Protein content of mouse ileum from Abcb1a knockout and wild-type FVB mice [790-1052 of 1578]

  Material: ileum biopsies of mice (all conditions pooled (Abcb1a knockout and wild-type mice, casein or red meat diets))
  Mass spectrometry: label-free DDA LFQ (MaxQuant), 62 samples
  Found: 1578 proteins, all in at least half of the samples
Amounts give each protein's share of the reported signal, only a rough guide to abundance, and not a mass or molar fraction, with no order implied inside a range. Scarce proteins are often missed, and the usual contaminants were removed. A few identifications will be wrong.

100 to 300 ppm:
  Acsf2, Medium-chain acyl-CoA ligase ACSF2, mitochondrial
  Aldh6a1, Methylmalonate-semialdehyde/malonate-semialdehyde dehydrogenase [acylating], mitochondrial
  Asph, Aspartyl/asparaginyl beta-hydroxylase
  Cdhr2, Cadherin-related family member 2
  Ddx21, Nucleolar RNA helicase 2
  Dnajb4, DnaJ homolog subfamily B member 4
  Echdc1, Ethylmalonyl-CoA decarboxylase
  Eif3j1/Eif3j2, Eukaryotic translation initiation factor 3 subunit J-A
  Eml4, Echinoderm microtubule-associated protein-like 4
  Esyt1, Extended synaptotagmin-1
  Gdpd1, Lysophospholipase D GDPD1
  Gpd2, Glycerol-3-phosphate dehydrogenase, mitochondrial
  Gstt2, Glutathione S-transferase theta-2
  Hp1bp3, Heterochromatin protein 1-binding protein 3
  Lgals1, Galectin-1
  Magoh/Magohb, Protein mago nashi homolog
  Metap1, Methionine aminopeptidase 1
  Nid2, Nidogen-2
  Pdxk, Pyridoxal kinase
  Plrg1, Pleiotropic regulator 1
  Prep, Prolyl endopeptidase
  Prkar2a, cAMP-dependent protein kinase type II-alpha regulatory subunit
  Psmc3, 26S proteasome regulatory subunit 6A
  Psmd1, 26S proteasome non-ATPase regulatory subunit 1
  Psmd12, 26S proteasome non-ATPase regulatory subunit 12
  Rps15, Small ribosomal subunit protein uS19
  Rtn4, Reticulon-4
  Ruvbl1, RuvB-like 1
  Snx1, Sorting nexin-1
  Sorbs2, Sorbin and SH3 domain-containing protein 2
  Tap2, Antigen peptide transporter 2
  Trip12, E3 ubiquitin-protein ligase TRIP12
  Usp14, Ubiquitin carboxyl-terminal hydrolase 14
  Vars1, Valine--tRNA ligase

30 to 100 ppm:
  Aars1, Alanine--tRNA ligase, cytoplasmic
  Abat, 4-aminobutyrate aminotransferase, mitochondrial
  Acy1, Aminoacylase-1
  Adsl, Adenylosuccinate lyase
  Ahcyl2, Putative adenosylhomocysteinase 3
  Ahsa1, Activator of 90 kDa heat shock protein ATPase homolog 1
  Aifm1, Apoptosis-inducing factor 1, mitochondrial
  Akr1a1, Aldo-keto reductase family 1 member A1
  Akr1b1, Aldo-keto reductase family 1 member B1
  Alg2, Alpha-1,3/1,6-mannosyltransferase ALG2
  Ang4, Angiogenin-4
  Ankfy1, Rabankyrin-5
  Ap2a2, AP-2 complex subunit alpha-2
  Apool, MICOS complex subunit Mic27
  Aprt, Adenine phosphoribosyltransferase
  Arhgap1, Rho GTPase-activating protein 1
  Arl1, ADP-ribosylation factor-like protein 1
  Atp5me, ATP synthase F(0) complex subunit e, mitochondrial
  Atp6v1a, V-type proton ATPase catalytic subunit A
  B4galnt2, Beta-1,4 N-acetylgalactosaminyltransferase 2
  Bcam, Basal cell adhesion molecule
  Bdh1, D-beta-hydroxybutyrate dehydrogenase, mitochondrial
  Bub3, Mitotic checkpoint protein BUB3
  Cap2, Adenylyl cyclase-associated protein 2
  Casp1, Caspase-1
  Casp8, Caspase-8
  Cd2ap, CD2-associated protein
  Ces1c, Carboxylesterase 1C
  Chia, Acidic mammalian chitinase
  Chmp4b, Charged multivesicular body protein 4b
  Cisd1, CDGSH iron-sulfur domain-containing protein 1
  Cldn3, Claudin-3
  Clptm1, Putative lipid scramblase CLPTM1
  Cmas, N-acylneuraminate cytidylyltransferase
  Cops3, COP9 signalosome complex subunit 3
  Coq9, Ubiquinone biosynthesis protein COQ9, mitochondrial
  Cpa1, Carboxypeptidase A1
  Cpt1a, Carnitine O-palmitoyltransferase 1, liver isoform
  Creld2, Protein disulfide isomerase Creld2
  Csrp1, Cysteine and glycine-rich protein 1
  Cyfip1, Cytoplasmic FMR1-interacting protein 1
  D1Pas1/Ddx3x, Putative ATP-dependent RNA helicase Pl10
  Dctn1, Dynactin subunit 1
  Ddb1, DNA damage-binding protein 1
  Ddx1, ATP-dependent RNA helicase DDX1
  Ddx17, Probable ATP-dependent RNA helicase DDX17
  Diaph1, Protein diaphanous homolog 1
  Dlat, Dihydrolipoyllysine-residue acetyltransferase component of pyruvate dehydrogenase complex, mitochondrial
  Dnaja1, DnaJ homolog subfamily A member 1
  Dnaja2, DnaJ homolog subfamily A member 2
  Dnajc13, DnaJ heat shock protein family (Hsp40) member C13
  Dnm1l, Dynamin-1-like protein
  Dnm2, Dynamin-2
  Dpyd, Dihydropyrimidine dehydrogenase [NADP(+)]
  Dsg2, Desmoglein-2
  Dync1i2, Cytoplasmic dynein 1 intermediate chain 2
  Ebp, 3-beta-hydroxysteroid-Delta(8),Delta(7)-isomerase
  Ehd4, EH domain-containing protein 4
  Eif2s1, Eukaryotic translation initiation factor 2 subunit 1
  Eif3f, Eukaryotic translation initiation factor 3 subunit F
  Eif3g, Eukaryotic translation initiation factor 3 subunit G
  Eif4a2, Eukaryotic initiation factor 4A-II
  Eif5, Eukaryotic translation initiation factor 5
  Elavl1, ELAV-like protein 1
  Eno3, Beta-enolase
  Eps15l1, Epidermal growth factor receptor substrate 15-like 1
  Ero1a, ERO1-like protein alpha
  Fam162a, Protein FAM162A
  Farsa, Phenylalanine--tRNA ligase alpha subunit
  Farsb, Phenylalanine--tRNA ligase beta subunit
  Fbn1, Fibrillin-1
  Fermt3, Fermitin family homolog 3
  Fis1, Mitochondrial fission 1 protein
  Fubp1, Far upstream element-binding protein 1
  G6pdx, Glucose-6-phosphate 1-dehydrogenase X
  Gar1, H/ACA ribonucleoprotein complex subunit 1
  Gars1, Glycine--tRNA ligase
  Gbp8, Guanylate-binding protein 8
  Gcat, 2-amino-3-ketobutyrate coenzyme A ligase, mitochondrial
  Glg1, Golgi apparatus protein 1
  Glod5, Glyoxalase domain-containing protein 5
  Glrx3, Glutaredoxin-3
  Gnai2, Guanine nucleotide-binding protein G(i) subunit alpha-2
  Gnas, Guanine nucleotide-binding protein G(s) subunit alpha isoforms short
  Gpx4, Phospholipid hydroperoxide glutathione peroxidase GPX4
  Gvin1, Interferon-induced very large GTPase 1
  Hibadh, 3-hydroxyisobutyrate dehydrogenase, mitochondrial
  Hkdc1, Hexokinase HKDC1
  Hmgb3, High mobility group protein B3
  Hmgcs1, Hydroxymethylglutaryl-CoA synthase, cytoplasmic
  Hnrnpul1, Heterogeneous nuclear ribonucleoprotein U-like protein 1
  Hsd17b12, Very-long-chain 3-oxoacyl-CoA reductase
  Hsd17b4, Peroxisomal multifunctional enzyme type 2
  Hspa1a/Hspa1b, Heat shock 70 kDa protein 1A
  Hspa2, Heat shock-related 70 kDa protein 2
  Hspe1, 10 kDa heat shock protein, mitochondrial
  Ifi47, GTP-binding protein
  Igkc, Immunoglobulin kappa constant
  Ilk, Scaffold protein ILK
  Isoc1, Isochorismatase domain-containing protein 1
  Itgb1, Integrin beta-1
  Itgb2, Integrin beta-2
  Itgb4, Integrin beta-4
  Itih3, Inter-alpha-trypsin inhibitor heavy chain H3
  Lad1, Ladinin-1
  Lbr, Delta(14)-sterol reductase LBR
  Lmnb2, Lamin-B2
  Lrrc59, Leucine-rich repeat-containing protein 59
  Lsm2, U6 snRNA-associated Sm-like protein LSm2
  Map2k2, Dual specificity mitogen-activated protein kinase kinase 2
  Mapk1, Mitogen-activated protein kinase 1
  Matr3, Matrin-3
  Mcm4, DNA replication licensing factor MCM4
  Mrpl12, Large ribosomal subunit protein bL12m
  Mtch2, Mitochondrial carrier homolog 2
  Mtdh, Protein LYRIC
  Nap1l4, Nucleosome assembly protein 1-like 4
  Ncstn, Nicastrin
  Ndufa10, NADH dehydrogenase [ubiquinone] 1 alpha subcomplex subunit 10, mitochondrial
  Ndufa11, NADH dehydrogenase [ubiquinone] 1 alpha subcomplex subunit 11
  Ndufa12, NADH dehydrogenase [ubiquinone] 1 alpha subcomplex subunit 12
  Ndufb6, NADH dehydrogenase [ubiquinone] 1 beta subcomplex subunit 6
  Ndufs7, NADH dehydrogenase [ubiquinone] iron-sulfur protein 7, mitochondrial
  Niban1, Protein Niban 1
  Nipsnap2, Protein NipSnap homolog 2
  Nipsnap3b, Protein NipSnap homolog 3B
  Nup93, Nuclear pore complex protein Nup93
  Ola1, Obg-like ATPase 1
  Opa1, Dynamin-like GTPase OPA1, mitochondrial
  Oxsr1, Serine/threonine-protein kinase OSR1
  Pacsin2, Protein kinase C and casein kinase substrate in neurons protein 2
  Pafah1b3, Platelet-activating factor acetylhydrolase IB subunit alpha1
  Pak2, Serine/threonine-protein kinase PAK 2
  Pccb, Propionyl-CoA carboxylase beta chain, mitochondrial
  Pcmt1, Protein-L-isoaspartate(D-aspartate) O-methyltransferase
  Pcna, Proliferating cell nuclear antigen
  Pdcd10, Programmed cell death protein 10
  Pdlim3, PDZ and LIM domain protein 3
  Pdlim5, PDZ and LIM domain protein 5
  Pfkl, ATP-dependent 6-phosphofructokinase, liver type
  Pgp, Glycerol-3-phosphate phosphatase
  Phb2, Prohibitin-2
  Phgdh, D-3-phosphoglycerate dehydrogenase
  Pitrm1, Presequence protease, mitochondrial
  Pklr, Pyruvate kinase PKLR
  Pls3, Plastin-3
  Pm20d1, N-fatty-acyl-amino acid synthase/hydrolase PM20D1
  Preb, Guanine nucleotide-exchange factor SEC12
  Prelp, Prolargin
  Prpf40a, Pre-mRNA-processing factor 40 homolog A
  Prpf8, Pre-mRNA-processing-splicing factor 8
  Prpsap1, Phosphoribosyl pyrophosphate synthase-associated protein 1
  Prrc1, Protein PRRC1
  Psma1, Proteasome subunit alpha type-1
  Psmc6, 26S proteasome regulatory subunit 10B
  Psmd5, 26S proteasome non-ATPase regulatory subunit 5
  Ptgis, Prostacyclin synthase
  Ptprc, Receptor-type tyrosine-protein phosphatase C
  Puf60, Poly(U)-binding-splicing factor PUF60
  Rbbp7, Histone-binding protein RBBP7
  Rbm25, RNA-binding protein 25
  Rbm47, RNA-binding protein 47
  Rcc2, Protein RCC2
  Rer1, Protein RER1
  Rpl10/Rpl10l, Large ribosomal subunit protein uL16
  Rpl12, Large ribosomal subunit protein uL11
  Rpl3, Large ribosomal subunit protein uL3
  Rps11, Small ribosomal subunit protein uS17
  Rps24, Small ribosomal subunit protein eS24
  Rps26, Small ribosomal subunit protein eS26
  Rps7, Small ribosomal subunit protein eS7
  Rras, Ras-related protein R-Ras
  Rsu1, Ras suppressor protein 1
  RTRAF, RNA transcription, translation and transport factor protein
  Scpep1, Retinoid-inducible serine carboxypeptidase
  Sdhc, Succinate dehydrogenase cytochrome b560 subunit, mitochondrial
  Sec24c, SEC24 homolog C, COPII coat complex component
  Serpina1c/Serpina1a, Alpha-1-antitrypsin 1-3
  Sf3b2, Splicing factor 3B subunit 2
  Sfn, 14-3-3 protein sigma
  Shmt1, Serine hydroxymethyltransferase, cytosolic
  Shmt2, Serine hydroxymethyltransferase, mitochondrial
  Skp1, S-phase kinase-associated protein 1
  Slc12a2, Solute carrier family 12 member 2
  Slc25a11, Mitochondrial 2-oxoglutarate/malate carrier protein
  Slc6a19, Sodium-dependent neutral amino acid transporter B(0)AT1
  Smtn, Smoothelin
  Snrpd3, Small nuclear ribonucleoprotein Sm D3
  Spcs1
  Srsf1, Serine/arginine-rich splicing factor 1
  Srsf2, Serine/arginine-rich splicing factor 2
  Stim1, Stromal interaction molecule 1
  Sult2b1, Sulfotransferase 2B1
  Supt5h, Transcription elongation factor SPT5
  Synpo2, Synaptopodin-2
  Tap1, Antigen peptide transporter 1
  Tardbp, TAR DNA-binding protein 43
  Tecr, Very-long-chain enoyl-CoA reductase
  Thop1, Thimet oligopeptidase
  Timm13, Mitochondrial import inner membrane translocase subunit Tim13
  Timm44, Mitochondrial import inner membrane translocase subunit TIM44
  Tm9sf3, Transmembrane 9 superfamily member 3
  Tmed4, Transmembrane emp24 domain-containing protein 4
  Tmsb10, Thymosin beta-10
  Tns1, Tensin-1
  Tomm70, Mitochondrial import receptor subunit TOM70
  Top2b, DNA topoisomerase 2-beta
  Tpd52, Tumor protein D52
  Tpd52l2, Tumor protein D54
  Tsnax, Translin-associated protein X
  Ttc38, Tetratricopeptide repeat protein 38
  Tuba4a, Tubulin alpha-4A chain
  Twf1, Twinfilin-1
  Twf2, Twinfilin-2
  Ube2i, SUMO-conjugating enzyme UBC9
  Ube2v1/Ube2v2, Ubiquitin-conjugating enzyme E2 variant 1
  Ubqln1, Ubiquilin-1
  Ubtf, Nucleolar transcription factor 1
  Uchl3/Uchl4, Ubiquitin carboxyl-terminal hydrolase isozyme L3
  Ugt2b34, UDP-glucuronosyltransferase
  Ush1c, Harmonin
  Usp24, Ubiquitin carboxyl-terminal hydrolase 24
  Utrn, Utrophin
  Vamp2/Vamp3, Vesicle-associated membrane protein 2
  Vasp, Vasodilator-stimulated phosphoprotein
  Vps25, Vacuolar protein-sorting-associated protein 25
  Vps29, Vacuolar protein sorting-associated protein 29
  Vtn, Vitronectin
  Xrn2, 5'-3' exoribonuclease 2